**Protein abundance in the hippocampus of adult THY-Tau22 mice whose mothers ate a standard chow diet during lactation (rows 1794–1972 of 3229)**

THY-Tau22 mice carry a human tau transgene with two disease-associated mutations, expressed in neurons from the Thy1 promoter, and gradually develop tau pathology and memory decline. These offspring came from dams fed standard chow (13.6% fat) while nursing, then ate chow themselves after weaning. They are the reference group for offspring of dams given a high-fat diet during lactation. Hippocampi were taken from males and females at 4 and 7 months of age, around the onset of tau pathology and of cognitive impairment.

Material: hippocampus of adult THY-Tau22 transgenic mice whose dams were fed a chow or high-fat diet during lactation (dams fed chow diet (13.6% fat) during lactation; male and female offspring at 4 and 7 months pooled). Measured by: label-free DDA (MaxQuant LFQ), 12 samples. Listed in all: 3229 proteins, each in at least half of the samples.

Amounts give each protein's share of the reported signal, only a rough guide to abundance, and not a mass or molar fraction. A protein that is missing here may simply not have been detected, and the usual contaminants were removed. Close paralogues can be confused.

| gene | accession | name | amount (ppm) | found in |
| --- | --- | --- | --- | --- |
| Pgm3 | Q9CYR6 | Phosphoacetylglucosamine mutase | 66 | 12/12 |
| Calu | O35887 | Calumenin | 66 | 12/12 |
| Agfg1 | Q8K2K6 | Arf-GAP domain and FG repeat-containing protein 1 | 66 | 12/12 |
| Braf | P28028 | Serine/threonine-protein kinase B-raf | 66 | 12/12 |
| Uggt1 | Q6P5E4 | UDP-glucose:glycoprotein glucosyltransferase 1 | 66 | 12/12 |
| Agfg2 | Q80WC7 | Arf-GAP domain and FG repeat-containing protein 2 | 66 | 12/12 |
| Trmt112 | Q9DCG9 | Multifunctional methyltransferase subunit TRM112-like protein | 66 | 12/12 |
| Dpp10 | Q6NXK7 | Inactive dipeptidyl peptidase 10 | 66 | 12/12 |
| Pdia4 | P08003 | Protein disulfide-isomerase A4 | 66 | 12/12 |
| Plcxd3 | Q8BLJ3 | PI-PLC X domain-containing protein 3 | 66 | 12/12 |
| Kras | P32883 | GTPase KRas | 66 | 11/12 |
| Rab8a | P55258 | Ras-related protein Rab-8A | 66 | 12/12 |
| Cacna2d3 | Q9Z1L5 | Voltage-dependent calcium channel subunit alpha-2/delta-3 | 66 | 12/12 |
| Plch2 | A2AP18 | 1-phosphatidylinositol 4,5-bisphosphate phosphodiesterase eta-2 | 66 | 12/12 |
| Sord | Q64442 | Sorbitol dehydrogenase | 66 | 11/12 |
| Prpsap1 | Q9D0M1 | Phosphoribosyl pyrophosphate synthase-associated protein 1 | 66 | 12/12 |
| Snx6 | Q6P8X1 | Sorting nexin-6 | 66 | 12/12 |
| Llgl1 | Q80Y17 | Lethal(2) giant larvae protein homolog 1 | 65 | 12/12 |
| Gorasp2 | Q99JX3 | Golgi reassembly-stacking protein 2 | 65 | 12/12 |
| H1-1 | P43275 | Histone H1.1 | 65 | 12/12 |
| Rapgef4 | Q9EQZ6 | Rap guanine nucleotide exchange factor 4 | 65 | 12/12 |
| Mcee | Q9D1I5 | Methylmalonyl-CoA epimerase, mitochondrial | 65 | 9/12 |
| Hnrnpul1 | Q8VDM6 | Heterogeneous nuclear ribonucleoprotein U-like protein 1 | 65 | 12/12 |
| Crkl | P47941 | Crk-like protein | 65 | 12/12 |
| Ccny | Q8BGU5 | Cyclin-Y | 65 | 12/12 |
| Dhrs4 | Q99LB2 | Dehydrogenase/reductase SDR family member 4 | 65 | 12/12 |
| Fsd1 | Q7TPM6 | Fibronectin type III and SPRY domain-containing protein 1 | 65 | 12/12 |
| Grm2 | Q14BI2 | Metabotropic glutamate receptor 2 | 65 | 12/12 |
| Pycr2 | Q922Q4 | Pyrroline-5-carboxylate reductase 2 | 65 | 12/12 |
| Prkag2 | Q91WG5 | 5'-AMP-activated protein kinase subunit gamma-2 | 65 | 12/12 |
| Iba57 | Q8CAK1 | Iron-sulfur cluster assembly factor IBA57, mitochondrial | 65 | 11/12 |
| Myo6 | Q64331 | Unconventional myosin-VI | 65 | 12/12 |
| Ppfia2 | Q8BSS9 | Liprin-alpha-2 | 65 | 12/12 |
| Mccc1 | Q99MR8 | Methylcrotonoyl-CoA carboxylase subunit alpha, mitochondrial | 65 | 12/12 |
| Clvs1 | Q9D4C9 | Clavesin-1 | 64 | 12/12 |
| Gng7 | Q61016 | Guanine nucleotide-binding protein G(I)/G(S)/G(O) subunit gamma-7 | 64 | 12/12 |
| Ablim1 | Q8K4G5 | Actin-binding LIM protein 1 | 64 | 12/12 |
| Oga | Q9EQQ9 | Protein O-GlcNAcase | 64 | 12/12 |
| Tmx1 | Q8VBT0 | Thioredoxin-related transmembrane protein 1 | 64 | 12/12 |
| Mmut | P16332 | Methylmalonyl-CoA mutase, mitochondrial | 64 | 12/12 |
| Sh3glb1 | Q9JK48 | Endophilin-B1 | 64 | 12/12 |
| Psmd9 | Q9CR00 | 26S proteasome non-ATPase regulatory subunit 9 | 64 | 11/12 |
| Picalm | Q7M6Y3 | Phosphatidylinositol-binding clathrin assembly protein | 64 | 10/12 |
| Dync1li2 | Q6PDL0 | Cytoplasmic dynein 1 light intermediate chain 2 | 64 | 12/12 |
| Txnrd2 | Q9JLT4 | Thioredoxin reductase 2, mitochondrial | 64 | 12/12 |
| Smap2 | Q7TN29 | Stromal membrane-associated protein 2 | 64 | 12/12 |
| Tmx3 | Q8BXZ1 | Protein disulfide-isomerase TMX3 | 64 | 12/12 |
| Shisa7 | Q8C3Q5 | Protein shisa-7 | 64 | 12/12 |
| Ilf3 | Q9Z1X4 | Interleukin enhancer-binding factor 3 | 64 | 12/12 |
| Pepd | Q11136 | Xaa-Pro dipeptidase | 64 | 12/12 |
| Fyn | P39688 | Tyrosine-protein kinase Fyn | 64 | 12/12 |
| Tom1 | O88746 | Target of Myb1 membrane trafficking protein | 64 | 12/12 |
| Fkbp3 | Q62446 | Peptidyl-prolyl cis-trans isomerase FKBP3 | 64 | 12/12 |
| Abhd6 | Q8R2Y0 | Monoacylglycerol lipase ABHD6 | 64 | 12/12 |
| Ppp1r1b | Q60829 | Protein phosphatase 1 regulatory subunit 1B | 64 | 12/12 |
| Pak2 | Q8CIN4 | Serine/threonine-protein kinase PAK 2 | 63 | 12/12 |
| Pakap | O54931 | PALM2-AKAP2 fusion protein | 63 | 12/12 |
| Comtd1 | Q8BIG7 | Catechol O-methyltransferase domain-containing protein 1 | 63 | 12/12 |
| Cend1 | Q9JKC6 | Cell cycle exit and neuronal differentiation protein 1 | 63 | 10/12 |
| Elavl2 | Q60899 | ELAV-like protein 2 | 63 | 12/12 |
| Map7d1 | A2AJI0 | MAP7 domain-containing protein 1 | 63 | 12/12 |
| Dnaja3 | Q99M87 | DnaJ homolog subfamily A member 3, mitochondrial | 63 | 12/12 |
| Eftud2 | O08810 | 116 kDa U5 small nuclear ribonucleoprotein component | 63 | 12/12 |
| Dtna | Q9D2N4 | Dystrobrevin alpha | 63 | 12/12 |
| Mars1 | Q68FL6 | Methionine--tRNA ligase, cytoplasmic | 63 | 12/12 |
| Vps26a | P40336 | Vacuolar protein sorting-associated protein 26A | 63 | 12/12 |
| Sacm1l | Q9EP69 | Phosphatidylinositol-3-phosphatase SAC1 | 63 | 12/12 |
| Elmod1 | Q3V1U8 | ELMO domain-containing protein 1 | 63 | 12/12 |
| Tln1 | P26039 | Talin-1 | 63 | 12/12 |
| Syn3 | Q8JZP2 | Synapsin-3 | 63 | 12/12 |
| Cbr4 | Q91VT4 | 3-oxoacyl-[acyl-carrier-protein] reductase | 63 | 12/12 |
| Vps13c | Q8BX70 | Intermembrane lipid transfer protein VPS13C | 63 | 12/12 |
| Carmil2 | Q3V3V9 | Capping protein, Arp2/3 and myosin-I linker protein 2 | 63 | 12/12 |
| Eea1 | Q8BL66 | Early endosome antigen 1 | 63 | 12/12 |
| Eif6 | O55135 | Eukaryotic translation initiation factor 6 | 63 | 12/12 |
| Itgav | P43406 | Integrin alpha-V | 63 | 12/12 |
| Trap1 | Q9CQN1 | Heat shock protein 75 kDa, mitochondrial | 63 | 12/12 |
| Hint3 | Q9CPS6 | Adenosine 5'-monophosphoramidase HINT3 | 63 | 12/12 |
| Ca4 | Q64444 | Carbonic anhydrase 4 | 63 | 12/12 |
| Grcc10 | O35127 | Protein C10 | 63 | 12/12 |
| Slk | O54988 | STE20-like serine/threonine-protein kinase | 62 | 10/12 |
| Faf2 | Q3TDN2 | FAS-associated factor 2 | 62 | 12/12 |
| Fxr2 | Q9WVR4 | RNA-binding protein FXR2 | 62 | 12/12 |
| Pitpnm2 | Q6ZPQ6 | Membrane-associated phosphatidylinositol transfer protein 2 | 62 | 12/12 |
| Adam10 | O35598 | Disintegrin and metalloproteinase domain-containing protein 10 | 62 | 12/12 |
| Nampt | Q99KQ4 | Nicotinamide phosphoribosyltransferase | 62 | 12/12 |
| Xpo7 | Q9EPK7 | Exportin-7 | 62 | 12/12 |
| Rnf14 | Q9JI90 | E3 ubiquitin-protein ligase RNF14 | 62 | 12/12 |
| Celf1 | P28659 | CUGBP Elav-like family member 1 | 62 | 12/12 |
| Dock4 | P59764 | Dedicator of cytokinesis protein 4 | 62 | 12/12 |
| Mthfd1l | Q3V3R1 | Monofunctional C1-tetrahydrofolate synthase, mitochondrial | 62 | 12/12 |
| Arsb | P50429 | Arylsulfatase B | 62 | 12/12 |
| Csde1 | Q91W50 | Cold shock domain-containing protein E1 | 62 | 12/12 |
| Ptk2 | P34152 | Focal adhesion kinase 1 | 62 | 12/12 |
| Sez6l2 | Q4V9Z5 | Seizure 6-like protein 2 | 62 | 12/12 |
| Chmp5 | Q9D7S9 | Charged multivesicular body protein 5 | 62 | 11/12 |
| Stim1 | P70302 | Stromal interaction molecule 1 | 62 | 8/12 |
| Vps53 | Q8CCB4 | Vacuolar protein sorting-associated protein 53 homolog | 62 | 12/12 |
| Epn2 | Q8CHU3 | Epsin-2 | 62 | 12/12 |
| Rabgap1 | A2AWA9 | Rab GTPase-activating protein 1 | 61 | 12/12 |
| Entpd2 | O55026 | Ectonucleoside triphosphate diphosphohydrolase 2 | 61 | 11/12 |
| Gabra1 | P62812 | Gamma-aminobutyric acid receptor subunit alpha-1 | 61 | 12/12 |
| Kcnj10 | Q9JM63 | ATP-sensitive inward rectifier potassium channel 10 | 61 | 12/12 |
| Hdac2 | P70288 | Histone deacetylase 2 | 61 | 12/12 |
| Ppp2r5a | Q6PD03 | Serine/threonine-protein phosphatase 2A 56 kDa regulatory subunit alpha isoform | 61 | 12/12 |
| Rgs7bp | Q8BQP9 | Regulator of G-protein signaling 7-binding protein | 61 | 12/12 |
| Snta1 | Q61234 | Alpha-1-syntrophin | 61 | 12/12 |
| Arhgap44 | Q5SSM3 | Rho GTPase-activating protein 44 | 61 | 12/12 |
| Synrg | Q5SV85 | Synergin gamma | 61 | 12/12 |
| Dcaf7 | P61963 | DDB1- and CUL4-associated factor 7 | 61 | 11/12 |
| Gyg1 | Q9R062 | Glycogenin-1 | 61 | 12/12 |
| Puf60 | Q3UEB3 | Poly(U)-binding-splicing factor PUF60 | 61 | 11/12 |
| Tmx4 | Q8C0L0 | Thioredoxin-related transmembrane protein 4 | 61 | 12/12 |
| Rps21 | Q9CQR2 | Small ribosomal subunit protein eS21 | 61 | 12/12 |
| Adsl | P54822 | Adenylosuccinate lyase | 61 | 12/12 |
| Abhd14b | Q8VCR7 | Putative protein-lysine deacylase ABHD14B | 61 | 12/12 |
| Osbp | Q3B7Z2 | Oxysterol-binding protein 1 | 61 | 12/12 |
| Tsr2 | Q8C8T8 | Pre-rRNA-processing protein TSR2 homolog | 61 | 10/12 |
| Sez6l | Q6P1D5 | Seizure 6-like protein | 61 | 12/12 |
| Uba2 | Q9Z1F9 | SUMO-activating enzyme subunit 2 | 60 | 12/12 |
| Prkar1b | P12849 | cAMP-dependent protein kinase type I-beta regulatory subunit | 60 | 12/12 |
| Actr10 | Q9QZB7 | Actin-related protein 10 | 60 | 12/12 |
| Bub3 | Q9WVA3 | Mitotic checkpoint protein BUB3 | 60 | 12/12 |
| Wfs1 | P56695 | Wolframin | 60 | 12/12 |
| Serpinb1a | Q9D154 | Leukocyte elastase inhibitor A | 60 | 12/12 |
| Abcd3 | P55096 | ATP-binding cassette sub-family D member 3 | 60 | 11/12 |
| Iqgap2 | Q3UQ44 | Ras GTPase-activating-like protein IQGAP2 | 60 | 12/12 |
| Strn3 | Q9ERG2 | Striatin-3 | 60 | 12/12 |
| Nos1 | Q9Z0J4 | Nitric oxide synthase 1 | 60 | 12/12 |
| Mtdh | Q80WJ7 | Protein LYRIC | 60 | 12/12 |
| Arl15 | Q8BGR6 | ADP-ribosylation factor-like protein 15 | 60 | 12/12 |
| Copb2 | O55029 | Coatomer subunit beta' | 60 | 12/12 |
| Gss | P51855 | Glutathione synthetase | 60 | 11/12 |
| Cdv3 | Q4VAA2 | Protein CDV3 | 60 | 12/12 |
| Atad3a | Q925I1 | ATPase family AAA domain-containing protein 3A | 60 | 12/12 |
| Lars1 | Q8BMJ2 | Leucine--tRNA ligase, cytoplasmic | 60 | 12/12 |
| Acyp2 | P56375 | Acylphosphatase-2 | 60 | 11/12 |
| Sae1 | Q9R1T2 | SUMO-activating enzyme subunit 1 | 59 | 12/12 |
| Lamc1 | P02468 | Laminin subunit gamma-1 | 59 | 12/12 |
| Hspg2 | Q05793 | Basement membrane-specific heparan sulfate proteoglycan core protein | 59 | 12/12 |
| Lamb2 | Q61292 | Laminin subunit beta-2 | 59 | 12/12 |
| Rab3gap1 | Q80UJ7 | Rab3 GTPase-activating protein catalytic subunit | 59 | 12/12 |
| Tnik | P83510 | Traf2 and NCK-interacting protein kinase | 59 | 12/12 |
| Acsl3 | Q9CZW4 | Fatty acid CoA ligase Acsl3 | 59 | 12/12 |
| Kcna2 | P63141 | Potassium voltage-gated channel subfamily A member 2 | 59 | 12/12 |
| Gstk1 | Q9DCM2 | Glutathione S-transferase kappa 1 | 59 | 12/12 |
| Vps11 | Q91W86 | Vacuolar protein sorting-associated protein 11 homolog | 59 | 12/12 |
| Acox1 | Q9R0H0 | Peroxisomal acyl-coenzyme A oxidase 1 | 59 | 11/12 |
| Diras1 | Q91Z61 | GTP-binding protein Di-Ras1 | 59 | 11/12 |
| Myo1d | Q5SYD0 | Unconventional myosin-Id | 59 | 12/12 |
| Ktn1 | A0A087WQD0 | Kinectin | 59 | 12/12 |
| Pitpnm1 | O35954 | Membrane-associated phosphatidylinositol transfer protein 1 | 59 | 12/12 |
| Gcdh | Q60759 | Glutaryl-CoA dehydrogenase, mitochondrial | 59 | 12/12 |
| Cmtr1 | Q9DBC3 | Cap-specific mRNA (nucleoside-2'-O-)-methyltransferase 1 | 59 | 10/12 |
| Sipa1l1 | Q8C0T5 | Signal-induced proliferation-associated 1-like protein 1 | 59 | 12/12 |
| Clint1 | Q99KN9 | Clathrin interactor 1 | 59 | 12/12 |
| Dgke | Q9R1C6 | Diacylglycerol kinase epsilon | 59 | 12/12 |
| Ssb | P32067 | Lupus La protein homolog | 59 | 12/12 |
| Acsl1 | P41216 | Long-chain-fatty-acid--CoA ligase 1 | 59 | 12/12 |
| Ggct | Q9D7X8 | Gamma-glutamylcyclotransferase | 59 | 12/12 |
| Eif3b | Q8JZQ9 | Eukaryotic translation initiation factor 3 subunit B | 58 | 12/12 |
| Tamm41 | Q3TUH1 | Phosphatidate cytidylyltransferase, mitochondrial | 58 | 12/12 |
| Gmppb | Q8BTZ7 | Mannose-1-phosphate guanylyltransferase catalytic subunit beta | 58 | 12/12 |
| Dlgap2 | Q8BJ42 | Disks large-associated protein 2 | 58 | 12/12 |
| Wasf3 | Q8VHI6 | Actin-binding protein WASF3 | 58 | 12/12 |
| Trim9 | Q8C7M3 | E3 ubiquitin-protein ligase TRIM9 | 58 | 12/12 |
| Gabrg2 | P22723 | Gamma-aminobutyric acid receptor subunit gamma-2 | 58 | 12/12 |
| Serpina3k/Serpina3m | P07759 | Serine protease inhibitor A3K | 58 | 11/12 |
| Rbm8a | Q9CWZ3 | RNA-binding protein 8A | 58 | 12/12 |
| Grpel1 | Q99LP6 | GrpE protein homolog 1, mitochondrial | 58 | 12/12 |
| Sgtb | Q8VD33 | Small glutamine-rich tetratricopeptide repeat-containing protein beta | 58 | 12/12 |
| Cacna1e | Q61290 | Voltage-dependent R-type calcium channel subunit alpha-1E | 58 | 12/12 |
| Kif5b | Q61768 | Kinesin-1 heavy chain | 58 | 12/12 |
| Suclg2 | Q9Z2I8 | Succinate--CoA ligase [GDP-forming] subunit beta, mitochondrial | 58 | 12/12 |
| Atg5 | Q99J83 | Autophagy protein 5 | 58 | 11/12 |
| Mccc2 | Q3ULD5 | Methylcrotonoyl-CoA carboxylase beta chain, mitochondrial | 58 | 12/12 |
| Mt3 | P28184 | Metallothionein-3 | 58 | 12/12 |
| Ubap2l | Q80X50 | Ubiquitin-associated protein 2-like | 58 | 12/12 |
| Rasgrf1 | P27671 | Ras-specific guanine nucleotide-releasing factor 1 | 57 | 12/12 |